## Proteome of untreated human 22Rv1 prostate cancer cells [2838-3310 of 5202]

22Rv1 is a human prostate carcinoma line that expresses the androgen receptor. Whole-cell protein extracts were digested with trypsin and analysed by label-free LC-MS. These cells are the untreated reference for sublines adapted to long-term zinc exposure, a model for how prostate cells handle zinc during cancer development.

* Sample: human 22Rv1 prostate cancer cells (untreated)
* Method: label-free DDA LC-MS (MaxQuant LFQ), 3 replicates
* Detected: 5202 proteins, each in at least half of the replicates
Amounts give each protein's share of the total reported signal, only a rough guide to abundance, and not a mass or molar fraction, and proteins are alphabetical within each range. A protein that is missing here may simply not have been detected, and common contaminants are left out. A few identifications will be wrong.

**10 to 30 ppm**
* AARSD1
* ABR
* ABRAXAS2
* ACE
* ACOT8
* ACSL1
* ADAM10
* ADD3
* ADIRF
* ADO
* ADSS1
* AFG2A
* AGAP3
* AIDA
* AKAP1
* AKAP8L
* ALAD
* ALDH1L1
* AP3S1
* APLP2
* APOOL
* ARHGAP35
* ARMC1
* ARVCF
* ASCC3
* ASF1A
* ATOX1
* ATP6V0A2
* AUH
* AVL9
* B2M
* BABAM2
* BAG2
* BAG5
* BAZ1A
* BET1
* BNIP3L
* BOD1L1
* BOLA1
* BRAT1
* C8orf33
* CAMK2G
* CBR3
* CBX8
* CCNT1
* CDC23
* CDC40
* CDC42BPB
* CEP170
* CFDP1
* CFL2
* CGGBP1
* CHAF1B
* CHCHD4
* CHMP1A
* CHTF18
* CIAO2B
* CIZ1
* CKAP2
* CKS1B
* CLIC3
* CLMN
* CMSS1
* CNN2
* CNOT3
* COG5
* COG7
* COG8
* COIL
* COMMD9
* COQ7
* CPPED1
* CREBBP
* CRIP2
* CSNK1D
* CTCF
* CTSB
* CTSZ
* CWC22
* CWC27
* CWF19L1
* CYP20A1
* D2HGDH
* DCAF13
* DCAF7
* DDX10
* DDX49
* DDX51
* DHRS1
* DHX38
* DMXL2
* DNAJA4
* DNAJC1
* DNASE2
* DNTTIP2
* DPY30
* DRG2
* DYNLT1
* DYRK1A
* EARS2
* EDC3
* EGLN1
* EHMT1
* EIF2D
* EIPR1
* ELMO3
* ELP2
* EMC2
* EP400
* EPB41
* EPN1
* ERAL1
* ERGIC2
* ERLEC1
* EXD2
* EXOSC3
* EXOSC8
* F11R
* FAM114A1
* FAM114A2
* FAM136A
* FAM3C
* FAM98A
* FARP1
* FCSK
* FHIT
* FRYL
* FYCO1
* GABPA
* GAK
* GALK2
* GAMT
* GATAD2A
* GBA2
* GCAT
* GCC1
* GCFC2
* GCLM
* GCSH
* GHDC
* GINS2
* GINS3
* GLA
* GLTP
* GLUL
* GNA13
* GNG10
* GNG12
* GOLGA5
* GORASP2
* GOSR1
* GPT2
* GRHL2
* GSK3A
* GSTM2
* GSTM3
* GTF2E2
* GUSB
* H1-4
* H2AC21
* HCCS
* HDDC2
* HDDC3
* HEATR3
* HEATR5B
* HEXIM1
* HMGN1
* HSDL1
* HSPA13
* HTATSF1
* HTRA2
* IBA57
* IER3IP1
* IFT27
* IGF2BP2
* IMP4
* IMPACT
* INTS4
* INTS5
* INTS7
* IRF2BPL
* IRF3
* ISY1
* ITGB5
* IWS1
* KIAA2013
* KIF11
* KIF15
* KMT2A
* KPNA3
* KRAS
* KRI1
* KYAT3
* LAMB3
* LAMTOR2
* LCLAT1
* LCMT1
* LGALS8
* LGALSL
* LIMD1
* LIN7C
* LLGL1
* LONP2
* LRRC8A
* LRRFIP2
* LRWD1
* LSM1
* LXN
* LZIC
* M6PR
* MAIP1
* MAK16
* MAN2A1
* MANBA
* MAP2K3
* MAP2K7
* MAP4K4
* MAPKAPK2
* MAPKAPK3
* MARCHF5
* MBD1
* MBLAC2
* MCAT
* MED12
* MED15
* MED16
* MED24
* MFN2
* MIPEP
* MME
* MPC2
* MRM1
* MROH1
* MRPL2
* MRPL30
* MRPL33
* MRPL51
* MRPL55
* MRPL57
* MRPS10
* MRPS11
* MRPS28
* MRPS6
* MSMO1
* MYL1/MYL3
* MYL6B
* NAA20
* NACC1
* NCAM2
* NCBP2
* NCBP3
* NCDN
* NDC1
* NDUFAF7
* NDUFB1
* NDUFB11
* NDUFS5
* NELFE
* NF1
* NFYC
* NHERF1
* NIPBL
* NLE1
* NMD3
* NOL3
* NOM1
* NPC2
* NPEPL1
* NRBP1
* NSA2
* NSL1
* NT5DC3
* NTMT1
* NUBP2
* NUDT16L1
* NUDT2
* NUP88
* NVL
* NXF2
* ORC3
* OSBPL1A
* OSGEPL1
* OTUD6B
* PALM2AKAP2
* PARP9
* PAXBP1
* PCCB
* PCYOX1L
* PDK1
* PDXP
* PEX3
* PHAX
* PHC3
* PHF3
* PHLDA2
* PIK3C2A
* PIP5K1A
* PKN2
* PNO1
* PODXL
* POLB
* POLR1B
* POLR1F
* POLR2L
* POMK
* PPAN
* PPHLN1
* PPIG
* PPIL3
* PPIP5K2
* PPM1B
* PPP1R2/PPP1R2B
* PPP2R1B
* PPP4R1
* PRCC
* PRCP
* PRMT3
* PRR36
* PRUNE1
* PSMF1
* PTP4A2
* PTPMT1
* PTPN6
* PYCR3
* QSOX2
* QTRT1
* RAB22A
* RABL3
* RAD18
* RALGAPA1
* RALGAPB
* RAP2B
* RARS2
* RBBP5
* RBM33
* RBM34
* RCL1
* RDH14
* RFT1
* RHOG
* RIF1
* RNASEH2A
* RNF13
* RNF214
* RPAP1
* RPE
* RPP30
* RRP7A
* RSF1
* RTKN
* RUSF1
* SAFB2
* SAP130
* SARM1
* SCAF1
* SCAF11
* SCAMP2
* SCD
* SCML2
* SCRN1
* SCYL2
* SDCBP
* SDR39U1
* SELENOI
* SEPTIN5
* SETD3
* SETD7
* SH3BGRL
* SH3BP1
* SHC1
* SIGIRR
* SIK2
* SKIC2
* SKIC3
* SLC12A9
* SLC25A17
* SLC25A20
* SLC25A40
* SLC33A1
* SLC44A1
* SLC44A2
* SLC7A1
* SLMAP
* SMAP
* SMARCB1
* SMNDC1
* SMPD4
* SMYD3
* SNAPIN
* SNTB2
* SNX4
* SORBS3
* SP3
* SPAG7
* SPATA20
* SPATS2L
* SPOUT1
* SQOR
* SQSTM1
* SRGAP2
* STAG1
* STAT6
* STK24
* STK3
* STRN4
* STX7
* STXBP1
* SYNE1
* TAF6
* TAMM41
* TBC1D17
* TBK1
* TELO2
* TERF2
* TIMM8A
* TIMM9
* TLK2
* TMA16
* TMED1
* TMED3
* TMEM126A
* TNFRSF21
* TOM1L1
* TOR1A
* TOR1B
* TOX4
* TRAM1
* TRAPPC5
* TRIOBP
* TRIP11
* TRMT1L
* TRMT5
* TRPM4
* TUBA1C
* TXNIP
* UAP1L1
* UBE2R2
* UBE2S
* UBXN4
* UCK2
* UPF2
* UQCC1
* UQCC2
* USP47
* UTP6
* VAC14
* VAV2
* VPS18
* VPS52
* VTI1B
* WAC
* WAPL
* WASH3P/WASH2P/WASHC1
* WDR26
* WDR44
* WDR48
* WDR74
* WIZ
* WNK1
* YAP1
* YY1
* ZC3HC1
* ZFP91
* ZKSCAN1
* ZMYM3
* ZNF148
* ZNF316
* ZNF318
* ZNF568
* ZNF622
* ZNG1A/ZNG1B/ZNG1E/…
* ZNRD2
* ZPR1